## Drosophila melanogaster Vacuolar protein-sorting-associated protein 36 (Vps36) [Q9VU87]

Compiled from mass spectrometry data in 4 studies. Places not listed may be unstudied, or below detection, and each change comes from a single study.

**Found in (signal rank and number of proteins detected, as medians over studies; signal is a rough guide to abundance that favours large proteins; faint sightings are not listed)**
* larva: rank 3000 of 5100 (2 studies, 2600 to 3400)
* S2R+ cells: rank 2700 of 4200 (1 study)
* prepupa: rank 3500 of 6900 (1 study)

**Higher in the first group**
* P. entomophila infection (6 h) vs uninfected — dissected guts of adult male Drosophila melanogaster — 2-fold (n=5)
* P. entomophila infection (16 h) vs uninfected — dissected guts of adult male Drosophila melanogaster — 2.2-fold (n=5)
* P. entomophila infection (16 h) vs uninfected — dissected guts of adult female Drosophila melanogaster — 1.9-fold (n=5)